== Proteins in crude mitochondrial fractions from mouse kidney (rows 1–359 of 719) ==

Mitochondria were isolated from the kidneys of C3H mice by differential centrifugation. The crude pellet also collects peroxisomes and fragments of other organelles of similar density. Spectra were matched only against a catalogue of known mitochondrial proteins (MitoCarta 2.0), so proteins outside that catalogue are not reported.

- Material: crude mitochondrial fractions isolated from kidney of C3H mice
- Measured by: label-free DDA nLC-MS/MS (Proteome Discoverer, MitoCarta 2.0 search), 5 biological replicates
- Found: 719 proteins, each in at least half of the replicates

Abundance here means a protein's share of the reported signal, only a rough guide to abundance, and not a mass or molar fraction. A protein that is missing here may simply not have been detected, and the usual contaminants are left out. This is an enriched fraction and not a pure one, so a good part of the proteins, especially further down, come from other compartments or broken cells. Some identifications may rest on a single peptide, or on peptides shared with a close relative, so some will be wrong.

Atp5f1a: 5.3%; Atp5f1b: 4.5%; Cat: 3.8%; Acsm2: 3.5%; Ehhadh: 2.8%; Hspd1: 2.4%; Aco2: 2.2%; Acat1: 2.1%; NP_001156418: 1.9%; Mdh2: 1.7%; Acadm: 1.6%; Aldh6a1: 1.5%; Uqcrc2: 1.4%; Glud1: 1.3%; Scp2: 1.3%; Vdac1: 1.3%; Sdha: 1.2%; Ldhd: 1.2%; Got2: 1.1%; Etfb: 0.98%; Uqcrc1: 0.93%; Slc25a5: 0.91%; Hsd17b4: 0.89%; Ivd: 0.86%.
Idh2: 0.86%; Dhrs4: 0.83%; Hspe1: 0.82%; Nudt19: 0.78%; Etfa: 0.74%; Amacr: 0.74%; Dld: 0.7%; Hspa9: 0.67%; Prdx5: 0.66%; Suclg1: 0.65%; Cryzl2: 0.64%; Aldh2: 0.62%; Acads: 0.59%; Sod2: 0.58%; Cycs: 0.58%; Atp5po: 0.57%; Lactb2: 0.57%; Hadh: 0.55%; Sdhb: 0.52%; Aldh4a1: 0.52%; Cyb5a: 0.52%; Atp5pd: 0.49%; Acadl: 0.48%; Hadha: 0.48%.
Mccc1: 0.48%; Pcca: 0.47%; Atp5f1c: 0.46%; Echs1: 0.46%; Slc25a3: 0.44%; Tufm: 0.42%; Cox6b1: 0.41%; Shmt2: 0.4%; NP_032736: 0.4%; Aifm1: 0.4%; Cisd1: 0.4%; Oxct1: 0.4%; Suclg2: 0.38%; P4hb: 0.38%; Bphl: 0.38%; Atp5pb: 0.37%; Ephx2: 0.37%; NP_034072: 0.36%; Sfxn1: 0.36%; Ndufv1: 0.35%; Pdhb: 0.35%; Gatd3: 0.35%; GeneID:67530 Uqcrb (NP_080495): 0.35%; Cyc1: 0.34%.
Fh: 0.33%; Sardh: 0.33%; Cox4i1: 0.33%; Acadvl: 0.32%; Etfdh: 0.32%; Sucla2: 0.31%; Phb2: 0.31%; Gatm: 0.3%; NP_083023: 0.3%; Glyat: 0.3%; Decr1: 0.29%; Pdha1: 0.28%; Cox5a: 0.28%; Vdac2: 0.28%; Dlst: 0.27%; Aldh9a1: 0.27%; Phb1: 0.27%; Acox3: 0.26%; Acaa2: 0.25%; Idh3a: 0.25%; Crot: 0.25%; Atp5me: 0.24%; Atp5pf: 0.24%; Acot13: 0.23%.
Rps18: 0.23%; Ak2: 0.23%; Aldh7a1: 0.22%; Cox6a1: 0.22%; Cs: 0.21%; Mccc2: 0.21%; Trap1: 0.21%; Uqcrq: 0.21%; Hibadh: 0.2%; Rida: 0.2%; Chchd3: 0.2%; Dbt: 0.2%; Dhtkd1: 0.2%; Ppa2: 0.19%; Acsm1: 0.19%; Dlat: 0.19%; Ndufa8: 0.19%; Abcd3: 0.19%; Ndufa10: 0.19%; Eci2: 0.18%; Bcat2: 0.18%; Aass: 0.18%; Aadat: 0.18%; NP_058043: 0.18%.
Prdx3: 0.18%; Dmgdh: 0.17%; Mtatp8: 0.17%; Ndufa5: 0.17%; Acad11: 0.17%; Uqcrfs1: 0.17%; Mmut: 0.17%; Atp5f1d: 0.17%; Cox7a2: 0.17%; Ech1: 0.17%; Pccb: 0.16%; Tst: 0.16%; Cpt2: 0.16%; Ndufs2: 0.16%; Ndufs6: 0.16%; Sugct: 0.16%; Cryz: 0.16%; Slc25a10: 0.16%; NP_570954: 0.15%; Ndufb4: 0.15%; Lonp1: 0.15%; Abat: 0.15%; Clybl: 0.15%; Echdc2: 0.14%.
Atp5mg: 0.13%; Crat: 0.13%; Cox6c: 0.13%; Slc25a4: 0.13%; Ak3: 0.13%; Mdh1: 0.13%; Aldh3a2: 0.13%; Fahd2a: 0.13%; Slc25a13: 0.12%; Plpbp: 0.12%; Oat: 0.12%; Acad8: 0.11%; Grhpr: 0.11%; Acad9: 0.11%; Auh: 0.11%; Mtarc2: 0.11%; Ndufa9: 0.11%; Mtch2: 0.11%; Gstk1: 0.11%; Grpel1: 0.11%; Slc25a12: 0.11%; Hint2: 0.1%; Opa1: 0.1%; Nipsnap1: 0.1%.
Hmgcl: 0.1%; Gpx1: 0.1%; Idh3g: 0.1%; Ndufv2: 0.1%; Lrpprc: 0.099%; GeneID:78330 Ndufv3 (NP_084363): 0.099%; Eci1: 0.098%; Cyb5r3: 0.092%; Slc25a11: 0.091%; Acot2: 0.091%; Lap3: 0.09%; Sod1: 0.089%; Ndufb8: 0.087%; Acaa1a: 0.087%; Ndufa2: 0.085%; Hoga1: 0.084%; Ethe1: 0.084%; Phyh: 0.084%; L2hgdh: 0.082%; NP_001027021: 0.082%; Letm1: 0.081%; Acsl1: 0.081%; Hibch: 0.081%; Ndufa12: 0.08%.
Afg3l2: 0.08%; Atad3a: 0.08%; Ppif: 0.079%; Cox7c: 0.078%; GeneID:12039 Bckdha (NP_031559): 0.078%; Kyat3: 0.074%; Lactb: 0.074%; GeneID:71743 Coasy (NP_082172): 0.073%; Hsd17b8: 0.071%; Aldh5a1: 0.071%; Acot9: 0.071%; Nit2: 0.07%; Acad10: 0.07%; Ndufs5: 0.07%; Acsm5: 0.069%; Acss1: 0.068%; Ndufb9: 0.068%; Acadsb: 0.066%; Ndufs4: 0.066%; Cpox: 0.064%; Iars2: 0.063%; Fech: 0.062%; Suox: 0.062%; Clpx: 0.062%.
Hsdl2: 0.062%; Ndufb3: 0.062%; Ckmt1: 0.061%; Hagh: 0.061%; Dhrs1: 0.061%; Ndufa7: 0.059%; Gsr: 0.058%; Apool: 0.058%; Acaa1b: 0.056%; Fahd1: 0.056%; Mrpl12: 0.056%; Park7: 0.055%; Ndufa4: 0.055%; Ptgr3: 0.054%; Akr7a2: 0.054%; Ndufc2: 0.053%; Nfs1: 0.052%; Prodh: 0.052%; Hdhd3: 0.052%; Apoo: 0.052%; Ndufab1: 0.051%; Ndufa13: 0.051%; Nadk2: 0.05%; Dglucy: 0.049%.
Vwa8: 0.048%; Atp5mf: 0.048%; Micos13: 0.047%; Ndufb7: 0.047%; Ndufs3: 0.046%; Ndufs7: 0.046%; Pdhx: 0.046%; NP_001033088: 0.046%; Kgd4: 0.046%; Pitrm1: 0.045%; Ndufv3: 0.045%; Cpt1a: 0.045%; Nit1: 0.045%; Rps14: 0.045%; NP_035417: 0.044%; Tpi1: 0.044%; Hk1: 0.044%; Acp6: 0.043%; Ndufb5: 0.043%; Lypla1: 0.042%; Pmpca: 0.042%; Coq6: 0.041%; Atad1: 0.041%; NP_032121: 0.041%.
Pmpcb: 0.04%; Hao2: 0.04%; Cyb5b: 0.038%; Cbr4: 0.038%; Snd1: 0.036%; Ndufb10: 0.036%; Amt: 0.035%; Cisd3: 0.034%; Mthfd1: 0.033%; Timm44: 0.033%; Samm50: 0.033%; Acsf2: 0.032%; Timm50: 0.032%; Uqcr10: 0.032%; Lyrm4: 0.031%, found in 4 of 5; Naxd: 0.031%; Chchd4: 0.031%; Coq9: 0.031%; Sdhc: 0.03%; Tfb1m: 0.03%; Rab35: 0.03%; Slc25a20: 0.03%; Abhd11: 0.029%; Kmo: 0.029%.
Qdpr: 0.029%; GeneID:69875 Ndufa11 (NP_081520): 0.028%; Immt: 0.028%; Clpp: 0.028%; Gk: 0.028%; Lonp2: 0.028%; Fdxr: 0.028%; Sdr39u1: 0.027%; Mecr: 0.027%; Rtn4ip1: 0.027%; Fxn: 0.027%, found in 4 of 5; Clic4: 0.027%; Coq5: 0.026%; Dhodh: 0.026%; Slc25a42: 0.026%; Timm10: 0.026%; Coa7: 0.026%; Ndufb2: 0.025%; Cox7a2l: 0.025%; Ndufaf2: 0.024%; Pnpla8: 0.024%; Gstz1: 0.024%; Oxsm: 0.024%; NP_031599: 0.024%.
Rps15a: 0.024%; Atp5mj: 0.024%; Txnrd2: 0.023%; Dap3: 0.023%; Tfam: 0.023%; Pdk3: 0.022%; Adhfe1: 0.021%; Mcur1: 0.021%; Naxe: 0.021%; Iscu: 0.021%; NP_898911: 0.021%; Mcee: 0.021%; Pnpt1: 0.02%; Chchd6: 0.02%; Gfm1: 0.02%; Glrx5: 0.02%; Spg7: 0.02%; Mars2: 0.02%; Mix23: 0.019%; Taco1: 0.019%; Mlycd: 0.019%; Gpx4: 0.019%; Mrps22: 0.019%; Mrps34: 0.018%.
Ndufa6: 0.018%; Mtx2: 0.018%; Abcb8: 0.018%; Prdx4: 0.018%; Glod4: 0.018%; Hsd3b1: 0.018%; Mpc1: 0.018%; Mrpl11: 0.018%; Mrpl37: 0.017%; D2hgdh: 0.017%; Pcbd2: 0.017%; Lars2: 0.017%; Gcat: 0.017%; Msrb2: 0.016%; Gfer: 0.016%, found in 4 of 5; Cox7a1: 0.016%; Acsf3: 0.016%; Atp5f1e: 0.016%; Macrod1: 0.015%; NP_765986: 0.015%; Rmdn1: 0.015%; Gls: 0.015%; Nfu1: 0.015%.

Alongside ATP synthase and citric acid cycle enzymes, the peroxisomal proteins catalase, Ehhadh, Hsd17b4 and Amacr rank high. This reflects peroxisomes that sediment together with mitochondria. The kidney-enriched medium-chain acyl-CoA synthetase Acsm2 is among the most abundant proteins.